## Outer membrane proteome of wild-type Flavobacterium johnsoniae UW101 (1 to 259 of 1819)

Flavobacterium johnsoniae is a soil bacterium of the phylum Bacteroidota that glides over surfaces and secretes proteins through a Type IX secretion system. Its outer membrane carries many lipoproteins, including the SusD-like partners of SusC-like nutrient-uptake receptors and parts of the gliding and secretion machineries. Wild-type cells were grown overnight in rich casitone–yeast extract medium and lysed. Total membranes were pelleted by ultracentrifugation, and the inner membrane was dissolved with sarkosyl, leaving the outer membrane as the insoluble pellet.

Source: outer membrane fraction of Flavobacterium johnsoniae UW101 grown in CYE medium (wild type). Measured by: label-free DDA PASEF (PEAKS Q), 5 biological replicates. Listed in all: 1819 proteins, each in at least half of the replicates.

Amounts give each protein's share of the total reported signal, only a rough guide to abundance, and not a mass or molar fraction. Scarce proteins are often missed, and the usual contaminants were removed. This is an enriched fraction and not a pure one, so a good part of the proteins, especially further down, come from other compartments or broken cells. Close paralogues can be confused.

| rank | gene name | accession | protein name | amount (ppm) |
| --- | --- | --- | --- | --- |
| 1 | Fjoh_0697 | A5FM39 | OmpA/MotB domain protein | 50000 |
| 2 | Fjoh_0404 | A5FMX2 | RagB/SusD domain protein | 47000 |
| 3 | Fjoh_0403 | A5FMY7 | SusC-like TonB-dependent receptor | 27000 |
| 4 | Fjoh_1260 | A5FKG9 | TonB-dependent receptor | 23000 |
| 5 | Fjoh_5008 | A5F9W0 | Transporter | 21000 |
| 6 | Fjoh_0736 | A5FLZ8 | SusC-like TonB-dependent receptor | 20000 |
| 7 | Fjoh_1779 | A5FJ03 | Porin | 19000 |
| 8 | Fjoh_0258 | A5FNC8 | OmpA/MotB domain protein | 16000 |
| 9 | Fjoh_1311 | A5FKD0 | OMP_b-brl domain-containing protein | 16000 |
| 10 | Fjoh_2921 | A5FFS2 | OmpA/MotB domain protein | 15000 |
| 11 | Fjoh_1753 | A5FJ30 | L-glutamate gamma-semialdehyde dehydrogenase | 15000 |
| 12 | Fjoh_4814 | A5FAF5 | SusC-like TonB-dependent receptor | 14000 |
| 13 | Fjoh_3442 | A5FEB7 | Uncharacterized protein | 14000 |
| 14 | Fjoh_0928 | A5FLE9 | TonB-dependent receptor, plug | 13000 |
| 15 | Fjoh_4221 | A5FC34 | TonB-dependent siderophore receptor | 12000 |
| 16 | Fjoh_0259 | A5FNC9 | Hypothetical lipoprotein | 11000 |
| 17 | Fjoh_4558 | A5FB66 | RagB/SusD domain protein | 11000 |
| 18 | Fjoh_1560 | A5FJN2 | SusC-like TonB-dependent receptor | 10000 |
| 19 | Fjoh_1490 | A5FJU2 | TonB-dependent receptor, plug | 9900 |
| 20 | Fjoh_1907 | A5FIN2 | Hypothetical lipoprotein | 9800 |
| 21 | Fjoh_4559 | A5FB67 | SusC-like TonB-dependent receptor | 9600 |
| 22 | Fjoh_0125 | A5FNR0 | OMP_b-brl_2 domain-containing protein | 9100 |
| 23 | Fjoh_0676 | A5FM52 | Succinate dehydrogenase or fumarate reductase, flavoprotein subunit | 8700 |
| 24 | Fjoh_4761 | A5FAL1 | Superoxide dismutase | 8100 |
| 25 | Fjoh_4940 | A5FA28 | Hypothetical lipoprotein | 7500 |
| 26 | Fjoh_4815 | A5FAF6 | RagB/SusD domain protein | 7000 |
| 27 | Fjoh_1722 | A5FJ62 | DUF1573 domain-containing protein | 6800 |
| 28 | Fjoh_3417 | A5FEE3 | Hypothetical lipoprotein | 6600 |
| 29 | rpsB | A5FJG9 | Small ribosomal subunit protein uS2 | 6200 |
| 30 | Fjoh_4468 | A5FBF5 | DUF3570 domain-containing protein | 6100 |
| 31 | Fjoh_0690 | A5FM49 | Ferritin | 6000 |
| 32 | Fjoh_1561 | A5FJL9 | RagB/SusD domain protein | 5700 |
| 33 | Fjoh_5006 | A5F9W8 | Hypothetical lipoprotein | 5100 |
| 34 | Fjoh_3881 | A5FD24 | RagB/SusD domain protein | 4700 |
| 35 | rplV | A5FMZ5 | Large ribosomal subunit protein uL22 | 4500 |
| 36 | Fjoh_0688 | A5FM47 | Peptidase subfamily M24B | 4300 |
| 37 | Fjoh_1636 | A5FJF3 | Polysulphide reductase, NrfD | 4100 |
| 38 | Fjoh_1926 | A5FIK3 | Porin | 4000 |
| 39 | Fjoh_2537 | A5FGW0 | Cytochrome c oxidase, cbb3-type, subunit I | 3900 |
| 40 | Fjoh_1690 | A5FJ90 | Surface antigen (D15) | 3500 |
| 41 | Fjoh_1083 | A5FL07 | OMP_b-brl domain-containing protein | 3400 |
| 42 | rpsD | A5FN16 | Small ribosomal subunit protein uS4 | 3300 |
| 43 | Fjoh_0252 | A5FND7 | TonB-dependent receptor, plug | 3300 |
| 44 | Fjoh_1517 | A5FJR6 | OMP_b-brl domain-containing protein | 3300 |
| 45 | Fjoh_1635 | A5FJF2 | 4Fe-4S ferredoxin, iron-sulfur binding domain protein | 3200 |
| 46 | clpP | A5FJ87 | ATP-dependent Clp protease proteolytic subunit | 3200 |
| 47 | Fjoh_1638 | A5FJF5 | Hypothetical lipoprotein | 3200 |
| 48 | Fjoh_3923 | A5FCY8 | YaiO domain-containing protein | 3100 |
| 49 | Fjoh_1191 | A5FKP8 | Peptidase family M1, membrane alanine aminopeptidase | 3100 |
| 50 | Fjoh_1639 | A5FJE2 | Quinol:cytochrome C oxidoreductase | 3100 |
| 51 | Fjoh_4929 | A5FA43 | Metallophosphoesterase | 2900 |
| 52 | Fjoh_4039 | A5FCM0 | TonB-dependent siderophore receptor | 2900 |
| 53 | Fjoh_1780 | A5FJ04 | YceI domain-containing protein | 2800 |
| 54 | Fjoh_2280 | A5FHK7 | TonB-dependent siderophore receptor | 2800 |
| 55 | Fjoh_3882 | A5FD25 | SusC-like TonB-dependent receptor | 2800 |
| 56 | Fjoh_4614 | A5FAZ7 | SMI1_KNR4 domain-containing protein | 2800 |
| 57 | Fjoh_0885 | A5FLJ4 | Outer membrane protein beta-barrel domain-containing protein | 2700 |
| 58 | Fjoh_3514 | A5FE38 | Outermembrane protein | 2700 |
| 59 | Fjoh_0556 | A5FMI7 | Uroporphyrinogen-III synthase | 2600 |
| 60 | Fjoh_3232 | A5FEX1 | UspA domain protein | 2600 |
| 61 | Fjoh_2518 | A5FGY0 | Kdo domain containing protein | 2600 |
| 62 | Fjoh_1412 | A5FK27 | Long-chain fatty acid transport protein | 2500 |
| 63 | Fjoh_1406 | A5FK32 | RagB/SusD domain protein | 2500 |
| 64 | Fjoh_3437 | A5FEB2 | Aminopeptidase N-like protein peptidase family M1 | 2400 |
| 65 | Fjoh_1718 | A5FJ70 | Signal peptide peptidase A, SppA, 67K type | 2400 |
| 66 | Fjoh_2960 | A5FFN4 | LVIVD repeat protein | 2400 |
| 67 | Fjoh_2248 | A5FHN6 | TonB-dependent receptor | 2400 |
| 68 | Fjoh_1637 | A5FJF4 | Quinol:cytochrome c oxidoreductase membrane protein | 2400 |
| 69 | Fjoh_1405 | A5FK31 | SusC-like TonB-dependent receptor | 2300 |
| 70 | Fjoh_0978 | A5FLA7 | Type IX secretion system membrane protein PorP/SprF | 2300 |
| 71 | Fjoh_2131 | A5FI08 | Cystathionine gamma-synthase | 2300 |
| 72 | Fjoh_4902 | A5FA64 | Outer membrane efflux protein | 2200 |
| 73 | Fjoh_1066 | A5FL25 | Hypothetical lipoprotein | 2200 |
| 74 | rpoC | A5FIJ4 | DNA-directed RNA polymerase subunit beta' | 2100 |
| 75 | Fjoh_3525 | A5FE36 | SusC-like TonB-dependent receptor | 2100 |
| 76 | Fjoh_0185 | A5FNK1 | SusC-like TonB-dependent receptor | 2100 |
| 77 | Fjoh_4809 | A5FAG6 | GHL10 domain-containing protein | 2100 |
| 78 | Fjoh_4661 | A5FAV9 | Peptidase family M28 | 2100 |
| 79 | Fjoh_2201 | A5FHT8 | Leucine dehydrogenase | 2000 |
| 80 | Fjoh_2314 | A5FHH3 | OMP_b-brl_2 domain-containing protein | 2000 |
| 81 | rpmI | A5FP03 | Large ribosomal subunit protein bL35 | 2000 |
| 82 | rpsI | A5FJH0 | 30S ribosomal protein S9 | 2000 |
| 83 | Fjoh_1777 | A5FJ14 | Hypothetical lipoprotein | 2000 |
| 84 | Fjoh_2832 | A5FG07 | Hypothetical lipoprotein | 2000 |
| 85 | Fjoh_3529 | A5FE25 | Phosphate acetyltransferase | 1900 |
| 86 | rplP | A5FMZ3 | Large ribosomal subunit protein uL16 | 1900 |
| 87 | gldJ | A5FJM9 | GldJ | 1900 |
| 88 | Fjoh_0454 | A5FMS1 | Peptidase family M28 | 1900 |
| 89 | Fjoh_1438 | A5FJZ8 | TonB-dependent receptor, plug | 1900 |
| 90 | wza | A5FN23 | Wza | 1900 |
| 91 | Fjoh_1435 | A5FK08 | Hypothetical lipoprotein | 1900 |
| 92 | Fjoh_4654 | A5FAW8 | PCLP domain-containing protein | 1800 |
| 93 | Fjoh_1640 | A5FJE3 | Cytochrome C oxidase subunit II, transmembrane region | 1800 |
| 94 | rpmH | A5FNT8 | 50S ribosomal protein L34 | 1700 |
| 95 | Fjoh_1522 | A5FJS1 | DUF3078 domain-containing protein | 1700 |
| 96 | Fjoh_4760 | A5FAL0 | META domain-containing protein | 1700 |
| 97 | Fjoh_0405 | A5FMX3 | Hypothetical lipoprotein | 1700 |
| 98 | Fjoh_0367 | A5FN11 | Citrate synthase | 1700 |
| 99 | Fjoh_2542 | A5FGU6 | Coproporphyrinogen-III oxidase | 1600 |
| 100 | Fjoh_1791 | A5FJ00 | Two component transcriptional regulator, LuxR family | 1600 |
| 101 | Fjoh_1340 | A5FK95 | Ribosomal subunit interface protein | 1600 |
| 102 | Fjoh_2711 | A5FGE4 | SusC-like TonB-dependent receptor | 1600 |
| 103 | Fjoh_1419 | A5FK22 | Peptidase family S9B, dipeptidylpeptidase IV domain protein | 1600 |
| 104 | Fjoh_4578 | A5FB40 | Outer membrane protein beta-barrel domain-containing protein | 1600 |
| 105 | rplB | A5FMZ7 | Large ribosomal subunit protein uL2 | 1600 |
| 106 | Fjoh_2733 | A5FGB1 | Outer membrane efflux protein | 1600 |
| 107 | rpsR | A5FE76 | Small ribosomal subunit protein bS18 | 1600 |
| 108 | rplI | A5FE75 | Large ribosomal subunit protein bL9 | 1500 |
| 109 | Fjoh_2749 | A5FGA3 | DUF2807 domain-containing protein | 1500 |
| 110 | gldM | A5FIT0 | GldM | 1400 |
| 111 | Fjoh_1257 | A5FKI3 | Alpha-ketoglutarate decarboxylase | 1400 |
| 112 | Fjoh_1407 | A5FK33 | Hypothetical lipoprotein | 1400 |
| 113 | Fjoh_4635 | A5FAY4 | Uncharacterized protein | 1400 |
| 114 | Fjoh_4753 | A5FAL7 | 3-hydroxyacyl-CoA dehydrogenase | 1400 |
| 115 | Fjoh_1627 | A5FJF6 | UspA domain protein | 1300 |
| 116 | Fjoh_1952 | A5FII8 | Aconitate hydratase A | 1300 |
| 117 | Fjoh_2412 | A5FH82 | Blue (Type 1) copper domain protein | 1300 |
| 118 | Fjoh_0636 | A5FM97 | Peptidase S9, prolyl oligopeptidase active site domain protein | 1300 |
| 119 | Fjoh_2313 | A5FHH2 | Gas vesicle protein | 1300 |
| 120 | remB | A5FJC9 | RemB | 1300 |
| 121 | Fjoh_4676 | A5FAU2 | Dihydrolipoyl dehydrogenase | 1300 |
| 122 | Fjoh_2282 | A5FHK9 | TonB-dependent siderophore receptor | 1300 |
| 123 | Fjoh_3904 | A5FD02 | Hydrogenase accessory protein HypB | 1300 |
| 124 | Fjoh_2192 | A5FHU7 | Hypothetical lipoprotein | 1300 |
| 125 | Fjoh_0727 | A5FM04 | Patatin | 1300 |
| 126 | Fjoh_2538 | A5FGW1 | Cytochrome c, class I | 1300 |
| 127 | Fjoh_0677 | A5FM53 | Succinate dehydrogenase (Or fumarate reductase) cytochrome b subunit, b558 family | 1300 |
| 128 | Fjoh_1255 | A5FKI1 | Dihydrolipoyllysine-residue succinyltransferase component of 2-oxoglutarate dehydrogenase complex | 1300 |
| 129 | rplS | A5FHV5 | Large ribosomal subunit protein bL19 | 1200 |
| 130 | rpsL | A5FMY5 | Small ribosomal subunit protein uS12 | 1200 |
| 131 | Fjoh_1177 | A5FKQ1 | Hypothetical lipoprotein | 1200 |
| 132 | rplM | A5FJH1 | 50S ribosomal protein L13 | 1200 |
| 133 | Fjoh_0493 | A5FMP4 | MotA/TolQ/ExbB proton channel | 1200 |
| 134 | sucC | A5FHX8 | Succinate--CoA ligase [ADP-forming] subunit beta | 1200 |
| 135 | Fjoh_2191 | A5FHU6 | Peptidyl-prolyl cis-trans isomerase | 1200 |
| 136 | rpmG | A5F9Z0 | Large ribosomal subunit protein bL33 | 1200 |
| 137 | Fjoh_4057 | A5FCK3 | Hemerythrin HHE cation binding domain protein | 1200 |
| 138 | Fjoh_2360 | A5FHC7 | Peptidase family M61 domain protein | 1200 |
| 139 | Fjoh_4462 | A5FBE9 | Heavy metal efflux pump, CzcA family | 1200 |
| 140 | rplU | A5FJP5 | Large ribosomal subunit protein bL21 | 1200 |
| 141 | Fjoh_0455 | A5FMS2 | Acyl-CoA dehydrogenase domain protein | 1200 |
| 142 | Fjoh_0708 | A5FM33 | Glutamate dehydrogenase | 1100 |
| 143 | Fjoh_1068 | A5FL09 | CBS domain containing protein | 1100 |
| 144 | Fjoh_3320 | A5FEN2 | TonB-dependent siderophore receptor | 1100 |
| 145 | groEL | A5FIV1 | Chaperonin GroEL | 1100 |
| 146 | Fjoh_1000 | A5FL83 | Outer membrane chaperone Skp (OmpH) | 1100 |
| 147 | Fjoh_2181 | A5FHV4 | Isocitrate dehydrogenase | 1100 |
| 148 | gcvP | A5FMT0 | Glycine dehydrogenase (decarboxylating) | 1100 |
| 149 | Fjoh_0831 | A5FLP9 | OmpA/MotB domain protein | 1100 |
| 150 | Fjoh_0091 | A5FNU5 | TonB-dependent receptor | 1100 |
| 151 | Fjoh_4561 | A5FB55 | RagB/SusD domain protein | 1100 |
| 152 | Fjoh_2321 | A5FHI0 | OmpA/MotB domain protein | 1000 |
| 153 | rplC | A5FMY1 | Large ribosomal subunit protein uL3 | 1000 |
| 154 | Fjoh_4329 | A5FBT3 | SusC-like TonB-dependent receptor | 1000 |
| 155 | Fjoh_1913 | A5FIM2 | Peptidoglycan hydrolase | 1000 |
| 156 | Fjoh_2418 | A5FH74 | Copper-containing nitrite reductase | 1000 |
| 157 | Fjoh_1891 | A5FIP6 | LemA family protein | 1000 |
| 158 | rplT | A5FP04 | Large ribosomal subunit protein bL20 | 1000 |
| 159 | Fjoh_4766 | A5FAK1 | Ferritin, Dps family protein | 1000 |
| 160 | Fjoh_3127 | A5FF77 | SusC-like TonB-dependent receptor | 990 |
| 161 | Fjoh_0150 | A5FNN2 | TonB-dependent receptor, plug | 970 |
| 162 | Fjoh_4562 | A5FB56 | SusC-like TonB-dependent receptor | 970 |
| 163 | Fjoh_1789 | A5FIZ8 | Outer membrane protein beta-barrel domain-containing protein | 950 |
| 164 | rpmB | A5F9Z1 | Large ribosomal subunit protein bL28 | 940 |
| 165 | Fjoh_0571 | A5FMG8 | Thioredoxin family protein | 940 |
| 166 | ahcY | A5FJK3 | Adenosylhomocysteinase | 940 |
| 167 | Fjoh_0457 | A5FMS4 | Glu/Leu/Phe/Val dehydrogenase, C terminal | 940 |
| 168 | sprD | A1E5U4 | SprD | 920 |
| 169 | Fjoh_1873 | A5FIR6 | PKD domain containing protein | 920 |
| 170 | secDF | A5FHP4 | Multifunctional fusion protein | 920 |
| 171 | Fjoh_3503 | A5FE43 | Alkyl hydroperoxide reductase/ Thiol specific antioxidant/ Mal allergen | 910 |
| 172 | rpsQ | A5FMZ1 | 30S ribosomal protein S17 | 910 |
| 173 | Fjoh_1314 | A5FKB8 | SusC-like TonB-dependent receptor | 900 |
| 174 | Fjoh_2814 | A5FG39 | Proline dehydrogenase | 900 |
| 175 | gldL | A5FIS9 | GldL | 900 |
| 176 | Fjoh_5026 | A5F9U1 | Outer membrane protein beta-barrel domain-containing protein | 900 |
| 177 | Fjoh_2133 | A5FI10 | Dihydrolipoyl dehydrogenase | 890 |
| 178 | mtgA | A5FM95 | Biosynthetic peptidoglycan transglycosylase | 870 |
| 179 | Fjoh_1778 | A5FJ15 | Lipid/polyisoprenoid-binding YceI-like domain-containing protein | 860 |
| 180 | rplF | A5FN06 | Large ribosomal subunit protein uL6 | 860 |
| 181 | Fjoh_2582 | A5FGR6 | SSU ribosomal protein S6P modification protein | 860 |
| 182 | Fjoh_2429 | A5FH69 | Excinuclease ABC, A subunit | 860 |
| 183 | Fjoh_3841 | A5FD66 | TonB-dependent transporter Oar-like beta-barrel domain-containing protein | 860 |
| 184 | rpmF | A5FM90 | Large ribosomal subunit protein bL32 | 850 |
| 185 | Fjoh_0728 | A5FM05 | Homogentisate 1,2-dioxygenase | 850 |
| 186 | Fjoh_1010 | A5FL77 | Gas vesicle protein | 840 |
| 187 | Fjoh_0492 | A5FMP3 | Outer membrane transport energization protein ExbD | 840 |
| 188 | Fjoh_0184 | A5FNK0 | RagB/SusD domain protein | 820 |
| 189 | Fjoh_2778 | A5FG64 | DUF2911 domain-containing protein | 810 |
| 190 | Fjoh_4167 | A5FC99 | Alcohol dehydrogenase GroES domain protein | 810 |
| 191 | rplR | A5FN05 | 50S ribosomal protein L18 | 810 |
| 192 | rplA | A5FIJ0 | Large ribosomal subunit protein uL1 | 810 |
| 193 | fusA | A5FMY3 | Elongation factor G | 800 |
| 194 | rpsA | A5FG81 | 30S ribosomal protein S1 | 800 |
| 195 | mdh | A5FHP3 | Malate dehydrogenase | 800 |
| 196 | Fjoh_1641 | A5FJE4 | Cytochrome-c oxidase | 800 |
| 197 | rplE | A5FMY8 | Large ribosomal subunit protein uL5 | 790 |
| 198 | pckA | A5FK68 | Phosphoenolpyruvate carboxykinase (ATP) | 790 |
| 199 | Fjoh_1634 | A5FJF1 | Cytochrome c, class I | 790 |
| 200 | Fjoh_2431 | A5FH56 | SusC-like TonB-dependent receptor | 780 |
| 201 | rpsE | A5FN04 | 30S ribosomal protein S5 | 780 |
| 202 | secY | A5FN01 | Protein translocase subunit SecY | 770 |
| 203 | Fjoh_3228 | A5FEW7 | Efflux transporter, RND family, MFP subunit | 760 |
| 204 | Fjoh_0675 | A5FM51 | Succinate dehydrogenase/fumarate reductase iron-sulfur subunit | 760 |
| 205 | ppk | A5FB84 | Polyphosphate kinase | 760 |
| 206 | rplY | A5FKV4 | Large ribosomal subunit protein bL25 | 750 |
| 207 | Fjoh_1874 | A5FIR7 | Hypothetical lipoprotein | 740 |
| 208 | Fjoh_0020 | A5FP11 | Glyceraldehyde-3-phosphate dehydrogenase | 740 |
| 209 | sprT | A5FJX0 | SprT | 740 |
| 210 | Fjoh_3126 | A5FF76 | RagB/SusD domain protein | 730 |
| 211 | folE | A5FHM7 | GTP cyclohydrolase 1 | 730 |
| 212 | Fjoh_0490 | A5FMP1 | TonB family protein | 730 |
| 213 | Fjoh_2536 | A5FGV9 | Copper-exporting ATPase | 730 |
| 214 | xylA | A5FID3 | Xylose isomerase | 730 |
| 215 | Fjoh_3460 | A5FEA3 | Two component transcriptional regulator, winged helix family | 720 |
| 216 | Fjoh_0193 | A5FNJ3 | Thioesterase | 720 |
| 217 | nagB | A5FAF3 | Glucosamine-6-phosphate deaminase | 720 |
| 218 | atpB | A5FL30 | ATP synthase subunit a | 710 |
| 219 | Fjoh_0762 | A5FLX1 | Glycerol-3-phosphate dehydrogenase | 710 |
| 220 | dnaK | A5FGL1 | Chaperone protein DnaK | 710 |
| 221 | Fjoh_4869 | A5FA99 | Aldehyde dehydrogenase | 710 |
| 222 | clpB | A5FED1 | Chaperone protein ClpB | 700 |
| 223 | Fjoh_4511 | A5FBB6 | Aminopeptidase | 700 |
| 224 | rpmD | A5FN03 | Large ribosomal subunit protein uL30 | 700 |
| 225 | rplD | A5FMY0 | Large ribosomal subunit protein uL4 | 690 |
| 226 | Fjoh_3984 | A5FCS9 | Lipoprotein | 690 |
| 227 | Fjoh_2466 | A5FH32 | TonB-dependent receptor | 680 |
| 228 | Fjoh_3440 | A5FEB5 | DUF3575 domain-containing protein | 680 |
| 229 | Fjoh_2712 | A5FGD1 | RagB/SusD domain protein | 670 |
| 230 | Fjoh_1463 | A5FJW7 | Fructose-bisphosphate aldolase | 650 |
| 231 | sprB | A1E5U5 | SprB | 650 |
| 232 | nuoL | A5FKJ6 | NADH dehydrogenase subunit L | 650 |
| 233 | Fjoh_2276 | A5FHL8 | Hypothetical lipoprotein | 650 |
| 234 | Fjoh_1725 | A5FJ65 | Hypothetical lipoprotein | 640 |
| 235 | rplX | A5FMY9 | Large ribosomal subunit protein uL24 | 630 |
| 236 | Fjoh_1739 | A5FJ46 | Isocitrate lyase | 620 |
| 237 | rsmH | A5FIX6 | Ribosomal RNA small subunit methyltransferase H | 610 |
| 238 | ffh | A5FNE4 | Signal recognition particle protein | 610 |
| 239 | pdhA | A5FJN8 | Pyruvate dehydrogenase E1 component subunit alpha | 610 |
| 240 | Fjoh_1935 | A5FIJ8 | Putative sigma 54 modulation protein/ribosomal protein S30EA | 610 |
| 241 | Fjoh_4951 | A5FA22 | SusC-like TonB-dependent receptor | 600 |
| 242 | Fjoh_2345 | A5FHE2 | Glutamine synthetase, catalytic region | 600 |
| 243 | Fjoh_2223 | A5FHR5 | (P)ppGpp synthetase I, SpoT/RelA | 600 |
| 244 | rpoB | A5FIJ3 | DNA-directed RNA polymerase subunit beta | 590 |
| 245 | Fjoh_4485 | A5FBD6 | Outer membrane efflux protein | 590 |
| 246 | kgd | A5FKI2 | Oxoglutarate dehydrogenase (succinyl-transferring) | 590 |
| 247 | Fjoh_1082 | A5FL06 | OMP_b-brl domain-containing protein | 580 |
| 248 | Fjoh_3751 | A5FDF8 | Response regulator receiver protein | 580 |
| 249 | Fjoh_4571 | A5FB50 | Chromosome partitioning protein ParA | 580 |
| 250 | Fjoh_0823 | A5FLQ8 | Hypothetical lipoprotein | 580 |
| 251 | Fjoh_2577 | A5FGR1 | Phosphate transport regulator | 570 |
| 252 | Fjoh_4671 | A5FAV4 | SusC-like TonB-dependent receptor | 570 |
| 253 | Fjoh_1290 | A5FKE5 | Acyl-CoA dehydrogenase domain protein | 570 |
| 254 | Fjoh_0644 | A5FM87 | Biotin carboxylase | 560 |
| 255 | Fjoh_1173 | A5FKR4 | DUF3078 domain-containing protein | 560 |
| 256 | Fjoh_1887 | A5FIQ6 | TonB-dependent receptor | 560 |
| 257 | Fjoh_3912 | A5FCZ4 | Hydrogenase expression/formation protein HypD | 560 |
| 258 | Fjoh_0542 | A5FMI9 | Phosphate-selective porin O and P | 560 |
| 259 | Fjoh_1266 | A5FKH5 | Outer membrane efflux protein | 560 |

The most abundant proteins are typical outer-membrane residents: OmpA/MotB-domain proteins, several SusC-like TonB-dependent receptors with their RagB/SusD partners, porins and lipoproteins, which fits the many polysaccharide-utilization loci of this bacterium. Ribosomal proteins and a succinate dehydrogenase flavoprotein also rank high. Ribosomes and some inner-membrane material commonly carry over into sarkosyl-insoluble pellets, so this is an enriched fraction rather than a pure outer membrane. Values are each protein's share of total intensity, not absolute amounts.